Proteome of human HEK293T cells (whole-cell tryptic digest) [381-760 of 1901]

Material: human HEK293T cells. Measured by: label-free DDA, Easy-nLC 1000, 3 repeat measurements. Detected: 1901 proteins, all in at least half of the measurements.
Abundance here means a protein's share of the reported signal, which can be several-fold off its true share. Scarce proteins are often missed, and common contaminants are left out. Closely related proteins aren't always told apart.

SRSF2 – Serine/arginine-rich splicing factor 2 [0.044%]
SSRP1 – FACT complex subunit SSRP1 [0.044%]
HINT1 – Adenosine 5'-monophosphoramidase HINT1 [0.043%]
U2AF2 – Splicing factor U2AF 65 kDa subunit [0.043%]
SPTBN1 – Spectrin beta chain, non-erythrocytic 1 [0.043%]
RBM14 – RNA-binding protein 14 [0.043%]
PSMD6 – 26S proteasome non-ATPase regulatory subunit 6 [0.043%]
TPR – Nucleoprotein TPR [0.042%]
FBL – rRNA 2'-O-methyltransferase fibrillarin [0.042%]
COPB2 – Coatomer subunit beta' [0.042%]
MARS1 – Methionine--tRNA ligase, cytoplasmic [0.042%]
CAPRIN1 – Caprin-1 [0.042%]
ASNS – Asparagine synthetase [glutamine-hydrolyzing] [0.042%]
SF3A1 – Splicing factor 3A subunit 1 [0.042%]
IPO7 – Importin-7 [0.042%]
XPO1 – Exportin-1 [0.041%]
SRSF7 – Serine/arginine-rich splicing factor 7 [0.041%]
VDAC3 – Non-selective voltage-gated ion channel VDAC3 [0.041%]
ETFB – Electron transfer flavoprotein subunit beta [0.041%]
LUC7L2/FMC1 – Putative RNA-binding protein Luc7-like 2 [0.041%]
PSMD13 – 26S proteasome non-ATPase regulatory subunit 13 [0.041%]
TXNDC5 – Thioredoxin domain-containing protein 5 [0.041%]
API5 – Apoptosis inhibitor 5 [0.041%]
HNRNPDL – Heterogeneous nuclear ribonucleoprotein D-like [0.04%]
YWHAH – 14-3-3 protein eta [0.04%]
PNP – Purine nucleoside phosphorylase [0.04%]
SNRPD2 – Small nuclear ribonucleoprotein Sm D2 [0.04%]
APRT – Adenine phosphoribosyltransferase [0.04%]
PSMB5 – Proteasome subunit beta type-5 [0.04%]
PSMD2 – 26S proteasome non-ATPase regulatory subunit 2 [0.039%]
MYH10 – Myosin-10 [0.039%]
RCC1 – Regulator of chromosome condensation [0.039%]
ATP2A2 – Sarcoplasmic/endoplasmic reticulum calcium ATPase 2 [0.039%]
RCC2 – Protein RCC2 [0.039%]
IMMT – MICOS complex subunit MIC60 [0.039%]
GCN1 – Stalled ribosome sensor GCN1 [0.039%]
RAB7A – Ras-related protein Rab-7a [0.039%]
CAPZB – F-actin-capping protein subunit beta [0.039%]
PRPS1 – Ribose-phosphate pyrophosphokinase 1 [0.038%]
PSMB6 – Proteasome subunit beta type-6 [0.038%]
ATAD3A/ATAD3B – ATPase family AAA domain-containing protein 3A [0.038%]
MCM3 – DNA replication licensing factor MCM3 [0.038%]
HADHA – Trifunctional enzyme subunit alpha, mitochondrial [0.038%]
RPS7 – Small ribosomal subunit protein eS7 [0.038%]
MYL6 – Myosin light polypeptide 6 [0.038%]
MYL12A/MYL12B/MYL9 – Myosin regulatory light chain 12A [0.037%]
PGM1 – Phosphoglucomutase-1 [0.037%]
HSD17B10 – 3-hydroxyacyl-CoA dehydrogenase type-2 [0.037%]
SLC25A6 – ADP/ATP translocase 3 [0.037%]
SARS1 – Serine--tRNA ligase, cytoplasmic [0.037%]
HDLBP – Vigilin [0.036%]
CDC37 – Hsp90 co-chaperone Cdc37 [0.036%]
HADHB – Trifunctional enzyme subunit beta, mitochondrial [0.036%]
CSDE1 – Cold shock domain-containing protein E1 [0.036%]
NUP93 – Nuclear pore complex protein Nup93 [0.036%]
DDT/DDTL – D-dopachrome decarboxylase [0.036%]
EWSR1 – RNA-binding protein EWS [0.036%]
ANXA6 – Annexin A6 [0.036%]
TUBB2A – Tubulin beta-2A chain [0.036%]
SNRPA1 – U2 small nuclear ribonucleoprotein A' [0.035%]
LAP3 – Cytosol aminopeptidase [0.035%]
ATP5F1C – ATP synthase F(1) complex subunit gamma, mitochondrial [0.035%]
GTF2I – General transcription factor II-I [0.035%]
RAB5C – Ras-related protein Rab-5C [0.035%]
KRT8 – Keratin, type II cytoskeletal 8 [0.035%]
CAPZA1 – F-actin-capping protein subunit alpha-1 [0.035%]
AKR1B1 – Aldo-keto reductase family 1 member B1 [0.035%]
PPP2CA/PPP2CB – Serine/threonine-protein phosphatase 2A catalytic subunit alpha isoform [0.035%]
SNRPF – Small nuclear ribonucleoprotein F [0.035%]
SUB1 – Activated RNA polymerase II transcriptional coactivator p15 [0.035%]
TNPO1 – Transportin-1 [0.034%]
CPNE3 – Copine-3 [0.034%]
ESD – S-formylglutathione hydrolase [0.034%]
AMOT – Angiomotin [0.034%]
COPB1 – Coatomer subunit beta [0.034%]
HSD17B4 – Peroxisomal multifunctional enzyme type 2 [0.034%]
CHCHD2/CHCHD2P9 – Coiled-coil-helix-coiled-coil-helix domain-containing protein 2 [0.033%]
ATP5PO – ATP synthase peripheral stalk subunit OSCP, mitochondrial [0.033%]
SMARCA5 – SWI/SNF-related matrix-associated actin-dependent regulator of chromatin subfamily A member 5 [0.033%]
CTTN – Src substrate cortactin [0.033%]
RPL34 – Large ribosomal subunit protein eL34 [0.033%]
UBAP2L – Ubiquitin-associated protein 2-like [0.033%]
HAT1 – Histone acetyltransferase type B catalytic subunit [0.033%]
FSCN1 – Fascin [0.033%]
STOML2 – Stomatin-like protein 2, mitochondrial [0.033%]
MYBBP1A – Myb-binding protein 1A [0.033%]
AIMP1 – Aminoacyl tRNA synthase complex-interacting multifunctional protein 1 [0.032%]
PUF60 – Poly(U)-binding-splicing factor PUF60 [0.032%]
RBM39 – RNA-binding protein 39 [0.032%]
SNRPD3 – Small nuclear ribonucleoprotein Sm D3 [0.032%]
TBCA – Tubulin-specific chaperone A [0.032%]
HSPB1 – Heat shock protein beta-1 [0.032%]
SF3B2 – Splicing factor 3B subunit 2 [0.032%]
PYCR2 – Pyrroline-5-carboxylate reductase 2 [0.032%]
SLC25A11 – Mitochondrial 2-oxoglutarate/malate carrier protein [0.032%]
QARS1 – Glutamine--tRNA ligase [0.031%]
ACTR3 – Actin-related protein 3 [0.031%]
SEPTIN2 – Septin-2 [0.031%]
SNRPD1 – Small nuclear ribonucleoprotein Sm D1 [0.031%]
RAB8A – Ras-related protein Rab-8A [0.031%]
SEPTIN11 – Septin-11 [0.031%]
CYCS – Cytochrome c [0.031%]
CHORDC1 – Cysteine and histidine-rich domain-containing protein 1 [0.031%]
EIF4H – Eukaryotic translation initiation factor 4H [0.031%]
CBS – Cystathionine beta-synthase [0.031%]
NOP2 – 28S rRNA (cytosine(4447)-C(5))-methyltransferase [0.03%]
YBX3 – Y-box-binding protein 3 [0.03%]
DDOST – Dolichyl-diphosphooligosaccharide--protein glycosyltransferase 48 kDa subunit [0.03%]
RPS26P11/RPS26 – Putative ribosomal protein eS26-like [0.03%]
HSPA4L – Heat shock 70 kDa protein 4L [0.03%]
MAGOH/MAGOHB – Protein mago nashi homolog [0.03%]
HNRNPA0 – Heterogeneous nuclear ribonucleoprotein A0 [0.03%]
ABCE1 – ATP-binding cassette sub-family E member 1 [0.03%]
SSBP1 – Single-stranded DNA-binding protein, mitochondrial [0.03%]
PSMC5 – 26S proteasome regulatory subunit 8 [0.03%]
PSMB1 – Proteasome subunit beta type-1 [0.03%]
OLA1 – Obg-like ATPase 1 [0.03%]
RPL21 – Large ribosomal subunit protein eL21 [0.03%]
DEK – Protein DEK [0.03%]
UBE2M – NEDD8-conjugating enzyme Ubc12 [0.03%]
GLUD1/GLUD2 – Glutamate dehydrogenase 1, mitochondrial [0.03%]
EIF3D – Eukaryotic translation initiation factor 3 subunit D [0.029%]
SNRPA – U1 small nuclear ribonucleoprotein A [0.029%]
MANF – Mesencephalic astrocyte-derived neurotrophic factor [0.029%]
AP2B1/AP1B1 – AP-2 complex subunit beta [0.029%]
IDH3A – Isocitrate dehydrogenase [NAD] subunit alpha, mitochondrial [0.029%]
MAT2A – S-adenosylmethionine synthase isoform type-2 [0.029%]
SNX2 – Sorting nexin-2 [0.029%]
PSMC2 – 26S proteasome regulatory subunit 7 [0.029%]
DDX1 – ATP-dependent RNA helicase DDX1 [0.029%]
ERP29 – Endoplasmic reticulum resident protein 29 [0.029%]
BUB3 – Mitotic checkpoint protein BUB3 [0.028%]
GNL3 – Guanine nucleotide-binding protein-like 3 [0.028%]
UBE2L3 – Ubiquitin-conjugating enzyme E2 L3 [0.028%]
MCM7 – DNA replication licensing factor MCM7 [0.028%]
SRSF9 – Serine/arginine-rich splicing factor 9 [0.028%]
SNRNP70 – U1 small nuclear ribonucleoprotein 70 kDa [0.028%]
EIF2S2 – Eukaryotic translation initiation factor 2 subunit 2 [0.028%]
RTCB – RNA-splicing ligase RtcB homolog [0.028%]
NSF – Vesicle-fusing ATPase [0.028%]
PPM1G – Protein phosphatase 1G [0.028%]
SSR4 – Translocon-associated protein subunit delta [0.028%]
ARCN1 – Coatomer subunit delta [0.027%]
ADSS2 – Adenylosuccinate synthetase isozyme 2 [0.027%]
NAA15 – N-alpha-acetyltransferase 15, NatA auxiliary subunit [0.027%]
LMNB2 – Lamin-B2 [0.027%]
GLRX3 – Glutaredoxin-3 [0.027%]
DLD – Dihydrolipoyl dehydrogenase, mitochondrial [0.027%]
RAB2A – Ras-related protein Rab-2A [0.027%]
ATP1B3 – Sodium/potassium-transporting ATPase subunit beta-3 [0.027%]
VARS1 – Valine--tRNA ligase [0.027%]
PDHA1 – Pyruvate dehydrogenase E1 component subunit alpha, somatic form, mitochondrial [0.027%]
HACD3 – Very-long-chain (3R)-3-hydroxyacyl-CoA dehydratase 3 [0.027%]
RRBP1 – Ribosome-binding protein 1 [0.027%]
GNB1 – Guanine nucleotide-binding protein G(I)/G(S)/G(T) subunit beta-1 [0.026%]
PSMD7 – 26S proteasome non-ATPase regulatory subunit 7 [0.026%]
ETF1 – Eukaryotic peptide chain release factor subunit 1 [0.026%]
PSMA1 – Proteasome subunit alpha type-1 [0.026%]
EIF6 – Eukaryotic translation initiation factor 6 [0.026%]
JPT2 – Jupiter microtubule associated homolog 2 [0.026%]
HDAC1 – Histone deacetylase 1 [0.026%]
RPN2 – Dolichyl-diphosphooligosaccharide--protein glycosyltransferase subunit 2 [0.026%]
AIMP2 – Aminoacyl tRNA synthase complex-interacting multifunctional protein 2 [0.026%]
IQGAP1 – Ras GTPase-activating-like protein IQGAP1 [0.026%]
ABCF1 – ATP-binding cassette sub-family F member 1 [0.026%]
VPS35 – Vacuolar protein sorting-associated protein 35 [0.026%]
PSMB4 – Proteasome subunit beta type-4 [0.026%]
KARS1 – Lysine--tRNA ligase [0.025%]
NUTF2 – Nuclear transport factor 2 [0.025%]
PFDN2 – Prefoldin subunit 2 [0.025%]
RPA1 – Replication protein A 70 kDa DNA-binding subunit [0.025%]
SF3A3 – Splicing factor 3A subunit 3 [0.025%]
EIF1AX/EIF1AY – Eukaryotic translation initiation factor 1A, X-chromosomal [0.025%]
BCAP31 – B-cell receptor-associated protein 31 [0.025%]
RPS10/RPS10P5 – Small ribosomal subunit protein eS10 [0.025%]
PSMA4 – Proteasome subunit alpha type-4 [0.025%]
DDX6 – Probable ATP-dependent RNA helicase DDX6 [0.025%]
HNRNPH3 – Heterogeneous nuclear ribonucleoprotein H3 [0.025%]
LAMP2 – Lysosome-associated membrane glycoprotein 2 [0.025%]
SRP72 – Signal recognition particle subunit SRP72 [0.025%]
EIF2S1 – Eukaryotic translation initiation factor 2 subunit 1 [0.025%]
GTPBP4 – GTP-binding protein 4 [0.025%]
ACTR2 – Actin-related protein 2 [0.025%]
PDCD5 – Programmed cell death protein 5 [0.025%]
ANP32B – Acidic leucine-rich nuclear phosphoprotein 32 family member B [0.025%]
DNAJC7 – DnaJ homolog subfamily C member 7 [0.025%]
PES1 – Pescadillo homolog [0.024%]
GNAI3 – Guanine nucleotide-binding protein G(i) subunit alpha-3 [0.024%]
RANBP2 – E3 SUMO-protein ligase RanBP2 [0.024%]
SMC4 – Structural maintenance of chromosomes protein 4 [0.024%]
ALDH9A1 – 4-trimethylaminobutyraldehyde dehydrogenase [0.024%]
SNRPB/SNRPN – Small nuclear ribonucleoprotein-associated proteins B and B' [0.024%]
PSMD1 – 26S proteasome non-ATPase regulatory subunit 1 [0.024%]
CKMT1A/CKMT2 – Creatine kinase U-type, mitochondrial [0.024%]
PABPC4 – Polyadenylate-binding protein 4 [0.024%]
ATP5F1D – ATP synthase F(1) complex subunit delta, mitochondrial [0.024%]
UPF1 – Regulator of nonsense transcripts 1 [0.023%]
EIF4B – Eukaryotic translation initiation factor 4B [0.023%]
PSMC1 – 26S proteasome regulatory subunit 4 [0.023%]
EIF4G2 – Eukaryotic translation initiation factor 4 gamma 2 [0.023%]
CHD4 – Chromodomain-helicase-DNA-binding protein 4 [0.023%]
MCM5 – DNA replication licensing factor MCM5 [0.023%]
FARSB – Phenylalanine--tRNA ligase beta subunit [0.023%]
WARS1 – Tryptophan--tRNA ligase, cytoplasmic [0.023%]
G6PD – Glucose-6-phosphate 1-dehydrogenase [0.023%]
FABP5 – Fatty acid-binding protein 5 [0.023%]
HNRNPF – Heterogeneous nuclear ribonucleoprotein F [0.023%]
GMPS – GMP synthase [glutamine-hydrolyzing] [0.023%]
SMC3 – Structural maintenance of chromosomes protein 3 [0.023%]
ARF4 – ADP-ribosylation factor 4 [0.023%]
RAB10 – Ras-related protein Rab-10 [0.023%]
GLA – Alpha-galactosidase A [0.023%]
EIF3F – Eukaryotic translation initiation factor 3 subunit F [0.023%]
DIS3 – Exosome complex exonuclease RRP44 [0.023%]
SF1 – Splicing factor 1 [0.022%]
EZR – Ezrin [0.022%]
PRMT5 – Protein arginine N-methyltransferase 5 [0.022%]
KHDRBS1 – KH domain-containing, RNA-binding, signal transduction-associated protein 1 [0.022%]
SERPINH1 – Serpin H1 [0.022%]
CDC42 – Cell division control protein 42 homolog [0.022%]
PSPC1 – Paraspeckle component 1 [0.022%]
TSN – Translin [0.022%]
STT3A – Dolichyl-diphosphooligosaccharide--protein glycosyltransferase subunit STT3A [0.022%]
MTDH – Protein LYRIC [0.022%]
ACO2 – Aconitate hydratase, mitochondrial [0.022%]
TMX1 – Thioredoxin-related transmembrane protein 1 [0.022%]
AHSA1 – Activator of 90 kDa heat shock protein ATPase homolog 1 [0.022%]
H1-10 – Histone H1.10 [0.022%]
RPL35A – Large ribosomal subunit protein eL33 [0.022%]
LBR – Delta(14)-sterol reductase LBR [0.022%]
FUBP3 – Far upstream element-binding protein 3 [0.022%]
TTLL12 – Tubulin--tyrosine ligase-like protein 12 [0.022%]
ANP32E – Acidic leucine-rich nuclear phosphoprotein 32 family member E [0.022%]
EEF1A2 – Elongation factor 1-alpha 2 [0.022%]
DFFA – DNA fragmentation factor subunit alpha [0.022%]
UBE2V1 – Ubiquitin-conjugating enzyme E2 variant 1 [0.022%]
LRRC47 – Leucine-rich repeat-containing protein 47 [0.021%]
TRMT112 – Multifunctional methyltransferase subunit TRM112-like protein [0.021%]
FH – Fumarate hydratase, mitochondrial [0.021%]
OTUB1 – Ubiquitin thioesterase OTUB1 [0.021%]
HMGB2 – High mobility group protein B2 [0.021%]
GDI1 – Rab GDP dissociation inhibitor alpha [0.021%]
BCLAF1 – Bcl-2-associated transcription factor 1 [0.021%]
TARDBP – TAR DNA-binding protein 43 [0.021%]
SEPTIN7 – Septin-7 [0.021%]
RPL38 – Large ribosomal subunit protein eL38 [0.02%]
HARS1 – Histidine--tRNA ligase, cytoplasmic [0.02%]
KRT18 – Keratin, type I cytoskeletal 18 [0.02%]
RBM3 – RNA-binding protein 3 [0.02%]
GARS1 – Glycine--tRNA ligase [0.02%]
NSFL1C – NSFL1 cofactor p47 [0.02%]
DYNLL2 – Dynein light chain 2, cytoplasmic [0.02%]
EMD – Emerin [0.02%]
EIF3G – Eukaryotic translation initiation factor 3 subunit G [0.02%]
TXNDC17 – Thioredoxin domain-containing protein 17 [0.02%]
CCDC124 – Coiled-coil domain-containing protein 124 [0.02%]
COX4I1 – Cytochrome c oxidase subunit 4 isoform 1, mitochondrial [0.019%]
RRM1 – Ribonucleoside-diphosphate reductase large subunit [0.019%]
DTYMK – Thymidylate kinase [0.019%]
SMC2 – Structural maintenance of chromosomes protein 2 [0.019%]
MSH2 – DNA mismatch repair protein Msh2 [0.019%]
PPP1CB – Serine/threonine-protein phosphatase PP1-beta catalytic subunit [0.019%]
SMC1A – Structural maintenance of chromosomes protein 1A [0.019%]
NARS1 – Asparagine--tRNA ligase, cytoplasmic [0.019%]
TRA2B – Transformer-2 protein homolog beta [0.019%]
NOLC1 – Nucleolar and coiled-body phosphoprotein 1 [0.019%]
RPL37A – Large ribosomal subunit protein eL43 [0.019%]
SEC61A1 – Protein transport protein Sec61 subunit alpha isoform 1 [0.019%]
TIMM50 – Mitochondrial import inner membrane translocase subunit TIM50 [0.019%]
RBM4 – RNA-binding protein 4 [0.019%]
RAP1B/RAP1BL/RAP1A – Ras-related protein Rap-1b [0.019%]
ARPC2 – Actin-related protein 2/3 complex subunit 2 [0.019%]
CKAP5 – Cytoskeleton-associated protein 5 [0.018%]
ENSA – Alpha-endosulfine [0.018%]
RPL36A/RPL36AL – Large ribosomal subunit protein eL42 [0.018%]
CALM3/CALM2/CALM1 – Calmodulin-3 [0.018%]
ACP1 – Low molecular weight phosphotyrosine protein phosphatase [0.018%]
RNPEP – Aminopeptidase B [0.018%]
ECHS1 – Enoyl-CoA hydratase, mitochondrial [0.018%]
SSR1 – Translocon-associated protein subunit alpha [0.018%]
GSTO1 – Glutathione S-transferase omega-1 [0.018%]
SDHA – Succinate dehydrogenase [ubiquinone] flavoprotein subunit, mitochondrial [0.018%]
DRG1 – Developmentally-regulated GTP-binding protein 1 [0.018%]
CORO1C – Coronin-1C [0.018%]
ECH1 – Delta(3,5)-Delta(2,4)-dienoyl-CoA isomerase, mitochondrial [0.018%]
MRPL12 – Large ribosomal subunit protein bL12m [0.018%]
ACTR1A – Alpha-centractin [0.018%]
KIF5B – Kinesin-1 heavy chain [0.018%]
PHF6 – PHD finger protein 6 [0.018%]
UBE2S – Ubiquitin-conjugating enzyme E2 S [0.018%]
PRDX5 – Peroxiredoxin-5, mitochondrial [0.018%]
TXNRD1 – Thioredoxin reductase 1, cytoplasmic [0.018%]
PCMT1 – Protein-L-isoaspartate(D-aspartate) O-methyltransferase [0.018%]
NUP155 – Nuclear pore complex protein Nup155 [0.018%]
GSPT1/GSPT2 – Eukaryotic peptide chain release factor GTP-binding subunit ERF3A [0.018%]
TMED9 – Transmembrane emp24 domain-containing protein 9 [0.018%]
SEC61B – Protein transport protein Sec61 subunit beta [0.017%]
S100A13 – Protein S100-A13 [0.017%]
PAFAH1B1 – Platelet-activating factor acetylhydrolase IB subunit beta [0.017%]
SLIRP – SRA stem-loop-interacting RNA-binding protein, mitochondrial [0.017%]
MCTS1 – Malignant T-cell-amplified sequence 1 [0.017%]
CUL4B – Cullin-4B [0.017%]
ATP5MG – ATP synthase F(0) complex subunit g, mitochondrial [0.017%]
VAPB – Vesicle-associated membrane protein-associated protein B/C [0.017%]
EIF5 – Eukaryotic translation initiation factor 5 [0.017%]
ECPAS – Proteasome adapter and scaffold protein ECM29 [0.017%]
DNAJC8 – DnaJ homolog subfamily C member 8 [0.017%]
EIF3M – Eukaryotic translation initiation factor 3 subunit M [0.017%]
GSR – Glutathione reductase, mitochondrial [0.017%]
SYNE1 – Nesprin-1 [0.017%]
ATP5PB – ATP synthase peripheral stalk subunit b, mitochondrial [0.017%]
COPG1 – Coatomer subunit gamma-1 [0.017%]
CYB5R3 – NADH-cytochrome b5 reductase 3 [0.017%]
TXLNA – Alpha-taxilin [0.017%]
CDKN2A – Cyclin-dependent kinase inhibitor 2A [0.017%]
PSMC6 – 26S proteasome regulatory subunit 10B [0.017%]
SUGT1 – Protein SGT1 homolog [0.017%]
SLC16A1 – Monocarboxylate transporter 1 [0.016%]
PFKP – ATP-dependent 6-phosphofructokinase, platelet type [0.016%]
CLUH – Clustered mitochondria protein homolog [0.016%]
PSMD4 – 26S proteasome non-ATPase regulatory subunit 4 [0.016%]
U2AF1 – Splicing factor U2AF 35 kDa subunit [0.016%]
SRP9 – Signal recognition particle 9 kDa protein [0.016%]
DYNLL1 – Dynein light chain 1, cytoplasmic [0.016%]
EPB41L2 – Band 4.1-like protein 2 [0.016%]
ATXN2L – Ataxin-2-like protein [0.016%]
DHX30 – ATP-dependent RNA helicase DHX30 [0.016%]
EEF1E1 – Eukaryotic translation elongation factor 1 epsilon-1 [0.016%]
MKI67 – Proliferation marker protein Ki-67 [0.016%]
MTA2 – Metastasis-associated protein MTA2 [0.016%]
SLC25A13/SLC25A12 – Electrogenic aspartate/glutamate antiporter SLC25A13, mitochondrial [0.016%]
PSME3 – Proteasome activator complex subunit 3 [0.016%]
DCXR – L-xylulose reductase [0.016%]
STUB1 – E3 ubiquitin-protein ligase CHIP [0.016%]
BZW1 – eIF5-mimic protein 2 [0.016%]
RBM12 – RNA-binding protein 12 [0.016%]
TMEM33 – Transmembrane protein 33 [0.016%]
ERP44 – Endoplasmic reticulum resident protein 44 [0.016%]
PSMC4 – 26S proteasome regulatory subunit 6B [0.016%]
ADSL – Adenylosuccinate lyase [0.016%]
ZNF207 – BUB3-interacting and GLEBS motif-containing protein ZNF207 [0.016%]
ZRANB2 – Zinc finger Ran-binding domain-containing protein 2 [0.016%]
USO1 – General vesicular transport factor p115 [0.016%]
PSMD14 – 26S proteasome non-ATPase regulatory subunit 14 [0.016%]
MT-CO2 – Cytochrome c oxidase subunit 2 [0.015%]
RAC1/RAC3/RAC2 – Ras-related C3 botulinum toxin substrate 1 [0.015%]
PSMD12 – 26S proteasome non-ATPase regulatory subunit 12 [0.015%]
RPS15 – Small ribosomal subunit protein uS19 [0.015%]
SLC1A5 – Neutral amino acid transporter B(0) [0.015%]
ATP5PD – ATP synthase peripheral stalk subunit d, mitochondrial [0.015%]
GSTM3 – Glutathione S-transferase Mu 3 [0.015%]
SRM – Spermidine synthase [0.015%]
DLST – Dihydrolipoyllysine-residue succinyltransferase component of 2-oxoglutarate dehydrogenase complex, mitochondrial [0.015%]
FKBP3 – Peptidyl-prolyl cis-trans isomerase FKBP3 [0.015%]
SGTA – Small glutamine-rich tetratricopeptide repeat-containing protein alpha [0.015%]
NSUN2 – RNA cytosine C(5)-methyltransferase NSUN2 [0.015%]
CIAPIN1 – Anamorsin [0.015%]
KCTD12 – BTB/POZ domain-containing protein KCTD12 [0.015%]
AGPS – Alkyldihydroxyacetonephosphate synthase, peroxisomal [0.015%]
LUC7L3 – Luc7-like protein 3 [0.015%]
RAB14 – Ras-related protein Rab-14 [0.015%]
EIF3K – Eukaryotic translation initiation factor 3 subunit K [0.015%]
RRP12 – RRP12-like protein [0.014%]
PSMB3 – Proteasome subunit beta type-3 [0.014%]
SRP68 – Signal recognition particle subunit SRP68 [0.014%]
NUMA1 – Nuclear mitotic apparatus protein 1 [0.014%]
DCTN2 – Dynactin subunit 2 [0.014%]
DNAJB1 – DnaJ homolog subfamily B member 1 [0.014%]
HUWE1 – E3 ubiquitin-protein ligase HUWE1 [0.014%]
NUDT21 – Cleavage and polyadenylation specificity factor subunit 5 [0.014%]
LETM1 – Mitochondrial proton/calcium exchanger protein [0.014%]
UBE2V2 – Ubiquitin-conjugating enzyme E2 variant 2 [0.014%]
DNM2 – Dynamin-2 [0.014%]
CCAR2 – Cell cycle and apoptosis regulator protein 2 [0.014%]
SNRPC – U1 small nuclear ribonucleoprotein C [0.014%]
TPD52L2 – Tumor protein D54 [0.014%]
EBP – 3-beta-hydroxysteroid-Delta(8),Delta(7)-isomerase [0.014%]
PDHB – Pyruvate dehydrogenase E1 component subunit beta, mitochondrial [0.014%]
S100A11 – Protein S100-A11 [0.014%]
CDV3 – Protein CDV3 homolog [0.014%]